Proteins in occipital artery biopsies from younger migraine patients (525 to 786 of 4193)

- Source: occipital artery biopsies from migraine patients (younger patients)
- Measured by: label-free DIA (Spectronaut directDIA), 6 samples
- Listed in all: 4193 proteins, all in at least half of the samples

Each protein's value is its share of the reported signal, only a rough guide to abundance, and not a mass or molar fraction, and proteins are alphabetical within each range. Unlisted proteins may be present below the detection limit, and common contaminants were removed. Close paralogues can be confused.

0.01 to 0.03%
symbol,accession,name
A0A1W2PPY5,A0A1W2PPY5,Calcium-activated potassium channel subunit alpha-1
ABI3BP,Q7Z7G0,Target of Nesh-SH3
ACAD8,Q9UKU7,"Isobutyryl-CoA dehydrogenase, mitochondrial"
ACSF3,Q4G176,"Malonate--CoA ligase ACSF3, mitochondrial"
ACSL1,P33121,Long-chain-fatty-acid--CoA ligase 1
ACSS1,Q9NUB1,"Acetyl-coenzyme A synthetase 2-like, mitochondrial"
ADH1B,P00325,All-trans-retinol dehydrogenase [NAD(+)] ADH1B
AGK,Q53H12,"Acylglycerol kinase, mitochondrial"
AK1,P00568,Adenylate kinase isoenzyme 1
AKR7A2,O43488,Aflatoxin B1 aldehyde reductase member 2
ALAD,P13716,Delta-aminolevulinic acid dehydratase
ALDH3A2,P51648,Aldehyde dehydrogenase family 3 member A2
ALOX12,P18054,Polyunsaturated fatty acid lipoxygenase ALOX12
APOH,P02749,Beta-2-glycoprotein 1
ARL8B,Q9NVJ2,ADP-ribosylation factor-like protein 8B
ATL3,Q6DD88,Atlastin-3
ATP1B3,P54709,Sodium/potassium-transporting ATPase subunit beta-3
ATP2A3,Q93084,Sarcoplasmic/endoplasmic reticulum calcium ATPase 3
ATP2B4,P23634,Plasma membrane calcium-transporting ATPase 4
ATP8A1,Q9Y2Q0,Phospholipid-transporting ATPase IA
AUH,Q13825,"Methylglutaconyl-CoA hydratase, mitochondrial"
BDH1,Q02338,"D-beta-hydroxybutyrate dehydrogenase, mitochondrial"
BLVRB,P30043,Flavin reductase (NADPH)
BSG,P35613,Basigin
BST1,Q10588,ADP-ribosyl cyclase/cyclic ADP-ribose hydrolase 2
CAMK2D,Q13557,Calcium/calmodulin-dependent protein kinase type II subunit delta
CAPZA2,P47755,F-actin-capping protein subunit alpha-2
CARD19,Q96LW7,Caspase recruitment domain-containing protein 19
CAT,P04040,Catalase
CCT4,P50991,T-complex protein 1 subunit delta
CILP,O75339,Cartilage intermediate layer protein 1
CISD2,Q8N5K1,CDGSH iron-sulfur domain-containing protein 2
CLYBL,Q8N0X4,"Citramalyl-CoA lyase, mitochondrial"
COA3,Q9Y2R0,"Cytochrome c oxidase assembly factor 3 homolog, mitochondrial"
COL3A1,P02461,Collagen alpha-1(III) chain
CPNE3,O75131,Copine-3
DLD,P09622,"Dihydrolipoyl dehydrogenase, mitochondrial"
DMAC2L,Q99766,"ATP synthase subunit s, mitochondrial"
DNAJA3,Q96EY1,"DnaJ homolog subfamily A member 3, mitochondrial"
DPYSL2,A0A1C7CYX9,Dihydropyrimidinase-related protein 2
ECE1,P42892,Endothelin-converting enzyme 1
EEF1A1/EEF1A1P5,P68104,Elongation factor 1-alpha 1
EEF1G,P26641,Elongation factor 1-gamma
ELANE,P08246,Neutrophil elastase
EMILIN1,Q9Y6C2,EMILIN-1
ERGIC1,Q969X5,Endoplasmic reticulum-Golgi intermediate compartment protein 1
ETHE1,O95571,"Persulfide dioxygenase ETHE1, mitochondrial"
F13A1,P00488,Coagulation factor XIII A chain
FABP3,P05413,"Fatty acid-binding protein, heart"
FAHD2A,Q96GK7,"Oxaloacetate tautomerase FAHD2A, mitochondrial"
FTH1,P02794,Ferritin heavy chain
GCA,P28676,Grancalcin
GDI2,P50395,Rab GDP dissociation inhibitor beta
GHITM,Q9H3K2,Growth hormone-inducible transmembrane protein
GLG1,Q92896,Golgi apparatus protein 1
GLS,O94925,"Glutaminase kidney isoform, mitochondrial"
GNAI2,P04899,Guanine nucleotide-binding protein G(i) subunit alpha-2
GNAQ,P50148,Guanine nucleotide-binding protein G(q) subunit alpha
GP9,P14770,Platelet glycoprotein IX
GPI,P06744,Glucose-6-phosphate isomerase
GRHPR,Q9UBQ7,Glyoxylate reductase/hydroxypyruvate reductase
GYS1,P13807,"Glycogen [starch] synthase, muscle"
HM13,Q8TCT9,Signal peptide peptidase
HMGCL,P35914,"Hydroxymethylglutaryl-CoA lyase, mitochondrial"
HRC,P23327,Sarcoplasmic reticulum histidine-rich calcium-binding protein
HSD17B8,Q92506,(3R)-3-hydroxyacyl-CoA dehydrogenase
HSDL2,Q6YN16,Hydroxysteroid dehydrogenase-like protein 2
HTRA1,Q92743,Serine protease HTRA1
IGHG3,P01860,Immunoglobulin heavy constant gamma 3
IGKV3-20,P01619,Immunoglobulin kappa variable 3-20
ITGAM,P11215,Integrin alpha-M
LAMA2,P24043,Laminin subunit alpha-2
LAMA4,Q16363,Laminin subunit alpha-4
LANCL1,O43813,Glutathione S-transferase LANCL1
LGI4,Q8N135,Leucine-rich repeat LGI family member 4
LIMS1,P48059,LIM and senescent cell antigen-like-containing domain protein 1
LMAN1,P49257,Protein ERGIC-53
LMNA,P02545,Prelamin-A/C
LPP,Q93052,Lipoma-preferred partner
LRP1,Q07954,Prolow-density lipoprotein receptor-related protein 1
MAGT1,Q9H0U3,Dolichyl-diphosphooligosaccharide--protein glycosyltransferase subunit MAGT1
MDH1,P40925,"Malate dehydrogenase, cytoplasmic"
MMUT,P22033,"Methylmalonyl-CoA mutase, mitochondrial"
MPIG6B,O95866,Megakaryocyte and platelet inhibitory receptor G6b
MSN,P26038,Moesin
MT-CO2,P00403,Cytochrome c oxidase subunit 2
MT-ND1,P03886,NADH-ubiquinone oxidoreductase chain 1
MTX2,O75431,Metaxin-2
MYRFL,Q96LU7,Myelin regulatory factor-like protein
NDUFA7,O95182,NADH dehydrogenase [ubiquinone] 1 alpha subcomplex subunit 7
NDUFAF2,Q8N183,NADH dehydrogenase [ubiquinone] 1 alpha subcomplex assembly factor 2
NDUFAF4,Q9P032,NADH dehydrogenase [ubiquinone] 1 alpha subcomplex assembly factor 4
NDUFV3,P56181,"NADH dehydrogenase [ubiquinone] flavoprotein 3, mitochondrial"
NECTIN1,Q15223,Nectin-1
NFS1,Q9Y697,Cysteine desulfurase
NIBAN1,Q9BZQ8,Protein Niban 1
NID2,Q14112,Nidogen-2
OCIAD1,Q9NX40,OCIA domain-containing protein 1
PACSIN3,Q9UKS6,Protein kinase C and casein kinase substrate in neurons protein 3
PDLIM7,Q9NR12,PDZ and LIM domain protein 7
PDP1,Q9P0J1,"[Pyruvate dehydrogenase [acetyl-transferring]]-phosphatase 1, mitochondrial"
PFKP,Q01813,"ATP-dependent 6-phosphofructokinase, platelet type"
PGAM1,P18669,Phosphoglycerate mutase 1
PGAM5,Q96HS1,"Serine/threonine-protein phosphatase PGAM5, mitochondrial"
PGM1,P36871,Phosphoglucomutase-1
PI15,O43692,Peptidase inhibitor 15
PLGRKT,Q9HBL7,Plasminogen receptor (KT)
PLS3,P13797,Plastin-3
PLXNB2,O15031,Plexin-B2
PNP,P00491,Purine nucleoside phosphorylase
PPP2CB/PPP2CA,P62714,Serine/threonine-protein phosphatase 2A catalytic subunit beta isoform
PPP2R1A,P30153,Serine/threonine-protein phosphatase 2A 65 kDa regulatory subunit A alpha isoform
PSMA1,P25786,Proteasome subunit alpha type-1
PSMA7,O14818,Proteasome subunit alpha type-7
PSMB2,P49721,Proteasome subunit beta type-2
PTPRJ,Q12913,Receptor-type tyrosine-protein phosphatase eta
PYGM,P11217,"Glycogen phosphorylase, muscle form"
RAB10,P61026,Ras-related protein Rab-10
RAB1B,Q9H0U4,Ras-related protein Rab-1B
RAB6A,P20340,Ras-related protein Rab-6A
RALB,P11234,Ras-related protein Ral-B
RAN,P62826,GTP-binding nuclear protein Ran
RCN1,Q15293,Reticulocalbin-1
RPN2,P04844,Dolichyl-diphosphooligosaccharide--protein glycosyltransferase subunit 2
RPS25,P62851,Small ribosomal subunit protein eS25
RPS9,P46781,Small ribosomal subunit protein uS4
RTN2,O75298,Reticulon-2
S100A11,P31949,Protein S100-A11
SACM1L,Q9NTJ5,Phosphatidylinositol-3-phosphatase SAC1
SDR39U1,Q9NRG7,Epimerase family protein SDR39U1
SEPTIN11,Q9NVA2,Septin-11
SERPING1,P05155,Plasma protease C1 inhibitor
SERPINH1,P50454,Serpin H1
SLC1A5,Q15758,Neutral amino acid transporter B(0)
SLC25A20,O43772,Mitochondrial carnitine/acylcarnitine carrier protein
SLC35A4,L0R6Q1,SLC35A4 upstream open reading frame protein
SORT1,Q99523,Sortilin
SPRYD4,Q8WW59,SPRY domain-containing protein 4
SRC,P12931,Proto-oncogene tyrosine-protein kinase Src
SRL,Q86TD4,Sarcalumenin
SSR1,P43307,Translocon-associated protein subunit alpha
SSR4,P51571,Translocon-associated protein subunit delta
STT3A,P46977,Dolichyl-diphosphooligosaccharide--protein glycosyltransferase subunit STT3A
SUB1,P53999,Activated RNA polymerase II transcriptional coactivator p15
SUCLG1,P53597,"Succinate--CoA ligase [ADP/GDP-forming] subunit alpha, mitochondrial"
SUN2,Q9UH99,SUN domain-containing protein 2
TFAM,Q00059,"Transcription factor A, mitochondrial"
TFRC,P02786,Transferrin receptor protein 1
TIMP3,P35625,Metalloproteinase inhibitor 3
TMED1,Q13445,Transmembrane emp24 domain-containing protein 1
TMEM126A,Q9H061,Transmembrane protein 126A
TMEM33,P57088,Transmembrane protein 33
TMX4,Q9H1E5,Thioredoxin-related transmembrane protein 4
TRMT10C,Q7L0Y3,tRNA methyltransferase 10 homolog C
TSPAN8,P19075,Tetraspanin-8
TUBB,P07437,Tubulin beta chain
TUBB6,Q9BUF5,Tubulin beta-6 chain
TXN,P10599,Thioredoxin
UGGT1,Q9NYU2,UDP-glucose:glycoprotein glucosyltransferase 1
USP14,P54578,Ubiquitin carboxyl-terminal hydrolase 14
VWF,P04275,von Willebrand factor

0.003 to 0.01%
gene_name,accession,description
ACOX1,Q15067,Peroxisomal acyl-coenzyme A oxidase 1
ADH5,P11766,Alcohol dehydrogenase class-3
APOE,P02649,Apolipoprotein E
ARL6IP5,O75915,PRA1 family protein 3
ATP1A2,P50993,Sodium/potassium-transporting ATPase subunit alpha-2
ATP5PF,P18859,"ATP synthase peripheral stalk subunit F6, mitochondrial"
ATP6V0D1,P61421,V-type proton ATPase subunit d 1
BCS1L,Q9Y276,Mitochondrial chaperone BCS1
C1QTNF5,Q9BXJ0,Complement C1q tumor necrosis factor-related protein 5
CACNG1,Q06432,Voltage-dependent calcium channel gamma-1 subunit
CALU,O43852,Calumenin
CAP2,P40123,Adenylyl cyclase-associated protein 2
CD58,P19256,Lymphocyte function-associated antigen 3
CDC42,P60953,Cell division control protein 42 homolog
CES1,P23141,Liver carboxylesterase 1
CLIC4,Q9Y696,Chloride intracellular channel protein 4
COQ5,Q5HYK3,"2-methoxy-6-polyprenyl-1,4-benzoquinol methylase, mitochondrial"
COX7A1,P24310,"Cytochrome c oxidase subunit 7A1, mitochondrial"
CPNE1,Q99829,Copine-1
CTSZ,Q9UBR2,Cathepsin Z
CYBRD1,Q53TN4,Plasma membrane ascorbate-dependent reductase CYBRD1
CYFIP1,Q7L576,Cytoplasmic FMR1-interacting protein 1
DAD1,P61803,Dolichyl-diphosphooligosaccharide--protein glycosyltransferase subunit DAD1
DNAJC11,Q9NVH1,DnaJ homolog subfamily C member 11
DPT,Q07507,Dermatopontin
DTYMK,P23919,Thymidylate kinase
EDIL3,O43854,EGF-like repeat and discoidin I-like domain-containing protein 3
EEF1D,P29692,Elongation factor 1-delta
EHD1,Q9H4M9,EH domain-containing protein 1
EIF4A1,P60842,Eukaryotic initiation factor 4A-I
ENO1,P06733,Alpha-enolase
ERAP1,Q9NZ08,Endoplasmic reticulum aminopeptidase 1
ERO1A,Q96HE7,ERO1-like protein alpha
FBLN1,P23142,Fibulin-1
FERMT2,Q96AC1,Fermitin family homolog 2
FLOT1,O75955,Flotillin-1
FUNDC2,Q9BWH2,FUN14 domain-containing protein 2
GNB1,P62873,Guanine nucleotide-binding protein G(I)/G(S)/G(T) subunit beta-1
GNS,P15586,N-acetylglucosamine-6-sulfatase
HLA-B,P01889,"HLA class I histocompatibility antigen, B alpha chain"
HTRA2,O43464,"Serine protease HTRA2, mitochondrial"
IBA57,Q5T440,"Iron-sulfur cluster assembly factor IBA57, mitochondrial"
ISOC2,Q96AB3,Isochorismatase domain-containing protein 2
ITGA2,P17301,Integrin alpha-2
ITGA3,P26006,Integrin alpha-3
ITGA5,P08648,Integrin alpha-5
ITGB4,P16144,Integrin beta-4
LACTB,P83111,"Serine beta-lactamase-like protein LACTB, mitochondrial"
LAMB1,P07942,Laminin subunit beta-1
LMOD1,P29536,Leiomodin-1
MACROH2A2,Q9P0M6,Core histone macro-H2A.2
MAMDC2,Q7Z304,MAM domain-containing protein 2
MGP,P08493,Matrix Gla protein
MMAB,Q96EY8,Corrinoid adenosyltransferase MMAB
MMP28,Q9H239,Matrix metalloproteinase-28
MMP9,P14780,Matrix metalloproteinase-9
MPP1,Q00013,55 kDa erythrocyte membrane protein
MRPL49,Q13405,Large ribosomal subunit protein mL49
MSRB2,Q9Y3D2,"Methionine-R-sulfoxide reductase B2, mitochondrial"
MT-CYB,P00156,Cytochrome b
NAPA,P54920,Alpha-soluble NSF attachment protein
NDUFB3,O43676,NADH dehydrogenase [ubiquinone] 1 beta subcomplex subunit 3
OLFML1,Q6UWY5,Olfactomedin-like protein 1
ORM2,P19652,Alpha-1-acid glycoprotein 2
PCCB,P05166,"Propionyl-CoA carboxylase beta chain, mitochondrial"
PDK2,Q15119,"[Pyruvate dehydrogenase (acetyl-transferring)] kinase isozyme 2, mitochondrial"
PDK3,Q15120,"[Pyruvate dehydrogenase (acetyl-transferring)] kinase isozyme 3, mitochondrial"
PDLIM5,Q96HC4,PDZ and LIM domain protein 5
PECAM1,P16284,Platelet endothelial cell adhesion molecule
PHGDH,O43175,D-3-phosphoglycerate dehydrogenase
PLEC,Q15149,Plectin
PLSCR4,Q9NRQ2,Phospholipid scramblase 4
PMPCB,O75439,Mitochondrial-processing peptidase subunit beta
POLDIP2,Q9Y2S7,Polymerase delta-interacting protein 2
PREB,Q9HCU5,Guanine nucleotide-exchange factor SEC12
RAB27B,O00194,Ras-related protein Rab-27B
RAC1,P63000,Ras-related C3 botulinum toxin substrate 1
RDH11,Q8TC12,Retinol dehydrogenase 11
RMDN1,Q96DB5,Regulator of microtubule dynamics protein 1
RNASE3,P12724,Eosinophil cationic protein
RPL22,P35268,Large ribosomal subunit protein eL22
RPL27A,P46776,Large ribosomal subunit protein uL15
RPS18,P62269,Small ribosomal subunit protein uS13
RSU1,Q15404,Ras suppressor protein 1
S100A4,P26447,Protein S100-A4
SEC11A,P67812,Signal peptidase complex catalytic subunit SEC11A
SERPIND1,P05546,Heparin cofactor 2
SIRT3,Q9NTG7,"NAD-dependent protein deacetylase sirtuin-3, mitochondrial"
SLC22A3,O75751,Solute carrier family 22 member 3
STIP1,P31948,Stress-induced-phosphoprotein 1
SYNGR2,O43760,Synaptogyrin-2
TGFB1I1,O43294,Transforming growth factor beta-1-induced transcript 1 protein
TMEM143,Q96AN5,Transmembrane protein 143
TMEM65,Q6PI78,Transmembrane protein 65
TMLHE,Q9NVH6,"Trimethyllysine dioxygenase, mitochondrial"
TSPAN9,O75954,Tetraspanin-9
TTR,P02766,Transthyretin
TUBB2A,Q13885,Tubulin beta-2A chain
UQCRH,P07919,"Cytochrome b-c1 complex subunit 6, mitochondrial"
VASP,P50552,Vasodilator-stimulated phosphoprotein
YWHAH,Q04917,14-3-3 protein eta